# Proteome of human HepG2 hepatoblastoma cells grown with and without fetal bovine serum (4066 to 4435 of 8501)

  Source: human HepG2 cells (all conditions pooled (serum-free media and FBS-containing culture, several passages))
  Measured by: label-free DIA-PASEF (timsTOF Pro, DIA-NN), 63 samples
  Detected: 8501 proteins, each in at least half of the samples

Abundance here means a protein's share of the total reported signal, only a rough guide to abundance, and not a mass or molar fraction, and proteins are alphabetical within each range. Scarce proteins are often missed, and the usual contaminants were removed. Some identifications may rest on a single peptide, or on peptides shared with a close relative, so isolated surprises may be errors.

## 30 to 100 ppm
gene	name
ACBD5	Acyl-CoA-binding domain-containing protein 5
AKT1	RAC-alpha serine/threonine-protein kinase
ALG12	Dol-P-Man:Man(7)GlcNAc(2)-PP-Dol alpha-1,6-mannosyltransferase
ALG13	UDP-N-acetylglucosamine transferase subunit ALG13
ALKBH5	RNA demethylase ALKBH5
APLP2	Amyloid beta precursor like protein 2
ARAF	Serine/threonine-protein kinase A-Raf
BRCC3	Lys-63-specific deubiquitinase BRCC36
C1orf226	Uncharacterized protein C1orf226
CCDC25	Coiled-coil domain-containing protein 25
CCL20	C-C motif chemokine 20
CLP1	Polyribonucleotide 5'-hydroxyl-kinase Clp1
COMMD10	COMM domain-containing protein 10
COX7A2L	Cytochrome c oxidase subunit 7A2-like, mitochondrial
DDX31	ATP-dependent DNA helicase DDX31
ECE1	Endothelin-converting enzyme 1
EPN2	Epsin-2
EPS15	Epidermal growth factor receptor substrate 15
FAM91A1	Protein FAM91A1
GALNS	N-acetylgalactosamine-6-sulfatase
GBP1	Guanylate-binding protein 1
GEMIN8	Gem-associated protein 8
GOLGA4	Golgin subfamily A member 4
GTF2H4	General transcription factor IIH subunit 4
GUSB	Beta-glucuronidase
GXYLT1	Glucoside xylosyltransferase 1
HDDC3	Guanosine-3',5'-bis(diphosphate) 3'-pyrophosphohydrolase MESH1
HELZ	Probable helicase with zinc finger domain
INTS5	Integrator complex subunit 5
MAX	Protein max
MIS12	Protein MIS12 homolog
MMP15	Matrix metalloproteinase-15
MRS2	Magnesium transporter MRS2 homolog, mitochondrial
MYORG	Myogenesis-regulating glycosidase
NACC1	Nucleus accumbens-associated protein 1
NRK	Nik-related protein kinase
PDLIM2	PDZ and LIM domain protein 2
PHLDB2	Pleckstrin homology-like domain family B member 2
PIGW	Glucosaminyl-phosphatidylinositol-acyltransferase PIGW
POLR2I	DNA-directed RNA polymerase II subunit RPB9
POLR3F	DNA-directed RNA polymerase III subunit RPC6
PRKCI	Protein kinase C iota type
PRMT3	Protein arginine N-methyltransferase 3
RANBP9	Ran-binding protein 9
SBF2	Myotubularin-related protein 13
SELENOO	Protein adenylyltransferase SelO, mitochondrial
SEMA4G	Semaphorin-4G
STX8	Syntaxin-8
TIMM10B	Mitochondrial import inner membrane translocase subunit Tim10 B
TMEM30A	Cell cycle control protein 50A
TOE1	Target of EGR1 protein 1
TRIM26	Tripartite motif-containing protein 26
TRMT1L	tRNA (guanine(27)-N(2))-dimethyltransferase
UAP1L1	UDP-N-acetylhexosamine pyrophosphorylase-like protein 1
VAC14	Protein VAC14 homolog
ZCCHC9	Zinc finger CCHC domain-containing protein 9

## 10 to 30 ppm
symbol	description
AAMDC	Mth938 domain-containing protein
ABCB8	Mitochondrial potassium channel ATP-binding subunit
ABRACL	Costars family protein ABRACL
ACTR10	Actin-related protein 10
AFG2A	ATPase family gene 2 protein homolog A
AFG2B	ATPase family gene 2 protein homolog B
AK6	Adenylate kinase isoenzyme 6
ANGPT4	Angiopoietin-4
ANKHD1	Ankyrin repeat and KH domain-containing protein 1
ANKRD28	Serine/threonine-protein phosphatase 6 regulatory ankyrin repeat subunit A
ANKS1A	Ankyrin repeat and SAM domain-containing protein 1A
ANTXR2	Anthrax toxin receptor 2
AP4S1	AP-4 complex subunit sigma-1
APP	Amyloid-beta precursor protein
AQP11	Aquaporin-11
ARHGEF18	Rho guanine nucleotide exchange factor 18
ARIH1	E3 ubiquitin-protein ligase ARIH1
ARPIN	Arpin
ASB9	Ankyrin repeat and SOCS box protein 9
ATF2	Cyclic AMP-dependent transcription factor ATF-2
ATG16L1	Autophagy-related protein 16-1
ATG5	Autophagy protein 5
B3GNT2	N-acetyllactosaminide beta-1,3-N-acetylglucosaminyltransferase 2
B4GALT7	Beta-1,4-galactosyltransferase 7
BIRC6	Dual E2 ubiquitin-conjugating enzyme/E3 ubiquitin-protein ligase BIRC6
BMI1	Polycomb complex protein BMI-1
BRD1	Bromodomain-containing protein 1
BROX	BRO1 domain-containing protein BROX
BTAF1	TATA-binding protein-associated factor 172
BUD13	BUD13 homolog
C17orf75	Protein Njmu-R1
C1orf122	Uncharacterized protein C1orf122
C2orf49	Ashwin
C5orf22	UPF0489 protein C5orf22
C8orf33	UPF0488 protein C8orf33
CACTIN	Splicing factor Cactin
CAMK2G	Calcium/calmodulin-dependent protein kinase type II subunit gamma
CCDC137	Coiled-coil domain-containing protein 137
CCDC43	Coiled-coil domain-containing protein 43
CCDC88A	Girdin
CCNH	Cyclin-H
CD276	CD276 antigen
CDC42BPB	Serine/threonine-protein kinase MRCK beta
CDC42EP4	Cdc42 effector protein 4
CDH1	Cadherin-1
CDK2AP1	Cyclin-dependent kinase 2-associated protein 1
CENPC	Centromere protein C
CGNL1	Cingulin-like protein 1
CHD1	Chromodomain-helicase-DNA-binding protein 1
CHD7	Chromodomain-helicase-DNA-binding protein 7
CIB1	Calcium and integrin-binding protein 1
CMSS1	Protein CMSS1
CNOT2	CCR4-NOT transcription complex subunit 2
COMMD2	COMM domain-containing protein 2
COMMD6	COMM domain-containing protein 6
COPS7A	COP9 signalosome complex subunit 7a
COQ8B	Atypical kinase COQ8B, mitochondrial
CRELD1	Protein disulfide isomerase CRELD1
CROT	Peroxisomal carnitine O-octanoyltransferase
CYFIP2	Cytoplasmic FMR1-interacting protein 2
CYLD	Ubiquitin carboxyl-terminal hydrolase CYLD
CYP3A7	Cytochrome P450 3A7
DENND10	DENN domain-containing protein 10
DHX35	Probable ATP-dependent RNA helicase DHX35
DMAC1	Distal membrane-arm assembly complex protein 1
DNAJB4	DnaJ homolog subfamily B member 4
DNASE2	Deoxyribonuclease-2-alpha
DPH1	2-(3-amino-3-carboxypropyl)histidine synthase subunit 1
DPY19L1	Protein C-mannosyl-transferase DPY19L1
DR1	Protein Dr1
DST	Dystonin
EEF1A2	Elongation factor 1-alpha 2
EFL1	Elongation factor-like GTPase 1
EHMT2	Histone-lysine N-methyltransferase EHMT2
EIF2AK4	eIF-2-alpha kinase GCN2
ENTPD2	Ectonucleoside triphosphate diphosphohydrolase 2
ENTPD6	Ectonucleoside triphosphate diphosphohydrolase 6
EPB41L1	Band 4.1-like protein 1
EPDR1	Mammalian ependymin-related protein 1
EPHX3	Epoxide hydrolase 3
EPS8	Epidermal growth factor receptor kinase substrate 8
EPS8L3	Epidermal growth factor receptor kinase substrate 8-like protein 3
ERBIN	Erbin
ERCC2	General transcription and DNA repair factor IIH helicase subunit XPD
ERCC4	DNA repair endonuclease XPF
ESRP2	Epithelial splicing regulatory protein 2
EVA1A	Protein eva-1 homolog A
EXOC1	Exocyst complex component 1
EXOC8	Exocyst complex component 8
FAM151A	Protein FAM151A
FAM177A1	Protein FAM177A1
FBXL18	F-box/LRR-repeat protein 18
FCHO2	F-BAR domain only protein 2
FLAD1	FAD synthase
FRK	Tyrosine-protein kinase FRK
FUNDC2	FUN14 domain-containing protein 2
GASK1B	Golgi-associated kinase 1B
GATAD2B	Transcriptional repressor p66-beta
GCC1	GRIP and coiled-coil domain-containing protein 1
GDPD1	Lysophospholipase D GDPD1
GET4	Golgi to ER traffic protein 4 homolog
GGA3	ADP-ribosylation factor-binding protein GGA3
GIPC2	PDZ domain-containing protein GIPC2
GNAZ	Guanine nucleotide-binding protein G(z) subunit alpha
GNPDA2	Glucosamine-6-phosphate deaminase 2
GPD1L	Glycerol-3-phosphate dehydrogenase 1-like protein
GREB1	Protein GREB1
GRK2	Beta-adrenergic receptor kinase 1
GSK3A	Glycogen synthase kinase-3 alpha
GTF2B	Transcription initiation factor IIB
GTF2E1	General transcription factor IIE subunit 1
GYS1	Glycogen [starch] synthase, muscle
H2BK1	Histone H2B type 2-K1
HAUS6	HAUS augmin-like complex subunit 6
HERC4	Probable E3 ubiquitin-protein ligase HERC4
HOOK1	Protein Hook homolog 1
HPF1	Histone PARylation factor 1
HSCB	Iron-sulfur cluster co-chaperone protein HscB
HSF1	Heat shock factor protein 1
IKBKG	NF-kappa-B essential modulator
INTS15	Integrator complex subunit 15
IPO11	Importin-11
IQSEC1	IQ motif and SEC7 domain-containing protein 1
ISG20L2	Interferon-stimulated 20 kDa exonuclease-like 2
KDELR3	ER lumen protein-retaining receptor 3
KNTC1	Kinetochore-associated protein 1
LEMD3	Inner nuclear membrane protein Man1
LGALS2	Galectin-2
LTN1	E3 ubiquitin-protein ligase listerin
MAD2L1BP	MAD2L1-binding protein
MAFG	Transcription factor MafG
MALT1	Mucosa-associated lymphoid tissue lymphoma translocation protein 1
MECR	Enoyl-[acyl-carrier-protein] reductase, mitochondrial
MED1	Mediator of RNA polymerase II transcription subunit 1
MED10	Mediator of RNA polymerase II transcription subunit 10
MED17	Mediator of RNA polymerase II transcription subunit 17
MED20	Mediator of RNA polymerase II transcription subunit 20
MED8	Mediator of RNA polymerase II transcription subunit 8
MET	Hepatocyte growth factor receptor
METTL13	eEF1A lysine and N-terminal methyltransferase
METTL9	Protein-L-histidine N-pros-methyltransferase
MGAT4A	Alpha-1,3-mannosyl-glycoprotein 4-beta-N-acetylglucosaminyltransferase A
MICOS13	MICOS complex subunit MIC13
MIEF1	Mitochondrial dynamics protein MIEF1
MOSPD2	Motile sperm domain-containing protein 2
MRM2	rRNA methyltransferase 2, mitochondrial
MT-ATP8	ATP synthase F(0) complex subunit 8
MTFR1L	Mitochondrial fission regulator 1-like
MTX3	Metaxin-3
MVB12B	Multivesicular body subunit 12B
NEDD4L	E3 ubiquitin-protein ligase NEDD4-like
NELFE	Negative elongation factor E
NEMF	Ribosome quality control complex subunit NEMF
NFYC	Nuclear transcription factor Y subunit gamma
NGEF	Ephexin-1
NGRN	Neugrin
NIPBL	Nipped-B-like protein
NIPSNAP3A	Protein NipSnap homolog 3A
NME3	Nucleoside diphosphate kinase 3
NMNAT1	Nicotinamide/nicotinic acid mononucleotide adenylyltransferase 1
NOP53	Ribosome biogenesis protein NOP53
NTHL1	Endonuclease III-like protein 1
OCLN	Occludin
OSBPL11	Oxysterol-binding protein-related protein 11
OSBPL3	Oxysterol-binding protein-related protein 3
OXCT1	Succinyl-CoA:3-ketoacid coenzyme A transferase 1, mitochondrial
PANK4	4'-phosphopantetheine phosphatase
PCBD2	Pterin-4-alpha-carbinolamine dehydratase 2
PCGF5	Polycomb group RING finger protein 5
PEX13	Peroxisomal membrane protein PEX13
PFKFB2	6-phosphofructo-2-kinase/fructose-2,6-bisphosphatase 2
PFKFB4	6-phosphofructo-2-kinase/fructose-2,6-bisphosphatase 4
PGPEP1	Pyroglutamyl-peptidase 1
PHLDB1	Pleckstrin homology-like domain family B member 1
PHYHD1	Phytanoyl-CoA dioxygenase domain-containing protein 1
PIK3R4	Phosphoinositide 3-kinase regulatory subunit 4
PLEKHA5	Pleckstrin homology domain-containing family A member 5
PLEKHA7	Pleckstrin homology domain-containing family A member 7
PLK1	Serine/threonine-protein kinase PLK1
PLXNB1	Plexin-B1
PML	Protein PML
PMS1	PMS1 protein homolog 1
PNISR	Arginine/serine-rich protein PNISR
PNKD	Probable thioesterase PNKD
POLB	DNA polymerase beta
POLE4	DNA polymerase epsilon subunit 4
POLG2	DNA polymerase subunit gamma-2
POLR2J	DNA-directed RNA polymerase II subunit RPB11-a
POP4	Ribonuclease P protein subunit p29
POU2F1	POU domain, class 2, transcription factor 1
PPFIA1	Liprin-alpha-1
PPFIBP2	Liprin-beta-2
PPHLN1	Periphilin-1
PPIC	Peptidyl-prolyl cis-trans isomerase C
PPIP5K2	Inositol hexakisphosphate and diphosphoinositol-pentakisphosphate kinase 2
PPP1R9A	Neurabin-1
PPP1R9B	Neurabin-2
PPP2CB	Serine/threonine-protein phosphatase 2A catalytic subunit beta isoform
PPP2R5E	Serine/threonine-protein phosphatase 2A 56 kDa regulatory subunit epsilon isoform
PRKCE	Protein kinase C epsilon type
PTOV1	Prostate tumor-overexpressed gene 1 protein
PTPN6	Tyrosine-protein phosphatase non-receptor type 6
PTPRG	Receptor-type tyrosine-protein phosphatase gamma
RAB20	Ras-related protein Rab-20
RAB3D	Ras-related protein Rab-3D
RAB9A	Ras-related protein Rab-9A
RABGAP1	Rab GTPase-activating protein 1
RASA1	Ras GTPase-activating protein 1
RB1	Retinoblastoma-associated protein
RBFA	Putative ribosome-binding factor A, mitochondrial
RBM27	RNA-binding protein 27
RBM33	RNA-binding protein 33
REEP4	Receptor expression-enhancing protein 4
RIC8A	Chaperone Ric-8A
RIF1	Telomere-associated protein RIF1
RIOK2	Serine/threonine-protein kinase RIO2
RNF170	E3 ubiquitin-protein ligase RNF170
RNF214	RING finger protein 214
RNF7	RING-box protein 2
RNGTT	mRNA-capping enzyme
ROCK1	Rho-associated protein kinase 1
RPA3	Replication protein A 14 kDa subunit
RPP14	Ribonuclease P protein subunit p14
SBNO1	Protein strawberry notch homolog 1
SDC4	Syndecan-4
SEC22A	Vesicle-trafficking protein SEC22a
SELENOS	Selenoprotein S
SEPTIN8	Septin-8
SERAC1	Protein SERAC1
SERINC1	Serine incorporator 1
SFSWAP	Splicing factor, suppressor of white-apricot homolog
SIAE	Sialate O-acetylesterase
SLC12A7	Solute carrier family 12 member 7
SLC13A5	Na(+)/citrate cotransporter
SLC25A42	Mitochondrial coenzyme A transporter SLC25A42
SLC30A10	Calcium/manganese antiporter SLC30A10
SLC35A2	UDP-galactose translocator
SLC35B1	Solute carrier family 35 member B1
SLC35E1	Solute carrier family 35 member E1
SLC46A1	Proton-coupled folate transporter
SLK	STE20-like serine/threonine-protein kinase
SMAD1	Mothers against decapentaplegic homolog 1
SMARCD1	SWI/SNF-related matrix-associated actin-dependent regulator of chromatin subfamily D member 1
SMC6	Structural maintenance of chromosomes protein 6
SMYD3	Histone-lysine N-methyltransferase SMYD3
SNAP29	Synaptosomal-associated protein 29
SNX4	Sorting nexin-4
SOWAHC	Ankyrin repeat domain-containing protein SOWAHC
SPAST	Spastin
SPHK1	Sphingosine kinase 1
STAT2	Signal transducer and activator of transcription 2
STAT5B	Signal transducer and activator of transcription 5B
SUDS3	Sin3 histone deacetylase corepressor complex component SDS3
SUGCT	Succinyl-CoA:glutarate CoA-transferase
SULT1C2	Sulfotransferase 1C2
SVIL	Supervillin
SYNRG	Synergin gamma
TAB1	TGF-beta-activated kinase 1 and MAP3K7-binding protein 1
TAF1	Transcription initiation factor TFIID subunit 1
TAOK2	Serine/threonine-protein kinase TAO2
TARBP1	tRNA (guanosine(18)-2'-O)-methyltransferase TARBP1
TDP2	Tyrosyl-DNA phosphodiesterase 2
TDRKH	Tudor and KH domain-containing protein
TENT4B	Terminal nucleotidyltransferase 4B
TERF2IP	Telomeric repeat-binding factor 2-interacting protein 1
TGFBI	Transforming growth factor-beta-induced protein ig-h3
TGFBR2	TGF-beta receptor type-2
THAP11	THAP domain-containing protein 11
TK1	Thymidine kinase, cytosolic
TLCD4	TLC domain-containing protein 4
TMBIM6	Bax inhibitor 1
TMED3	Transmembrane emp24 domain-containing protein 3
TMEM106A	Transmembrane protein 106A
TMEM192	Transmembrane protein 192
TMEM209	Transmembrane protein 209
TMEM63A	Mechanosensitive cation channel TMEM63A
TMEM63B	Mechanosensitive cation channel TMEM63B
TMEM70	Transmembrane protein 70, mitochondrial
TNRC18	Trinucleotide repeat-containing gene 18 protein
TOP3A	DNA topoisomerase 3-alpha
TP53BP2	Apoptosis-stimulating of p53 protein 2
TPX2	Targeting protein for Xklp2
TRABD	TraB domain-containing protein
TRAPPC1	Trafficking protein particle complex subunit 1
TRIM15	E3 ubiquitin-protein ligase TRIM15
TRPV2	Transient receptor potential cation channel subfamily V member 2
TRUB1	Pseudouridylate synthase TRUB1
TTC27	Tetratricopeptide repeat protein 27
TUT7	Terminal uridylyltransferase 7
TXNRD3	Thioredoxin reductase 3
UBAC2	Ubiquitin-associated domain-containing protein 2
UBE2H	Ubiquitin-conjugating enzyme E2 H
UBP1	Upstream-binding protein 1
UBR5	E3 ubiquitin-protein ligase UBR5
UFSP2	Ufm1-specific protease 2
UGT2B10	UDP-glucuronosyltransferase 2B10
UNC13D	Protein unc-13 homolog D
USP3	Ubiquitin carboxyl-terminal hydrolase 3
VPS13A	Intermembrane lipid transfer protein VPS13A
VPS37C	Vacuolar protein sorting-associated protein 37C
VPS72	Vacuolar protein sorting-associated protein 72 homolog
VRK2	Serine/threonine-protein kinase VRK2
VTI1A	Vesicle transport through interaction with t-SNAREs homolog 1A
WASF1	Actin-binding protein WASF1
WASHC4	WASH complex subunit 4
WASL	Actin nucleation-promoting factor WASL
WDR6	tRNA (34-2'-O)-methyltransferase regulator WDR6
ZC3H13	Zinc finger CCCH domain-containing protein 13
ZC3H7A	Zinc finger CCCH domain-containing protein 7A
ZNF292	Zinc finger protein 292
ZNF318	Zinc finger protein 318
ZNF346	Zinc finger protein 346
ZNF512B	Zinc finger protein 512B
ZNF598	E3 ubiquitin-protein ligase ZNF598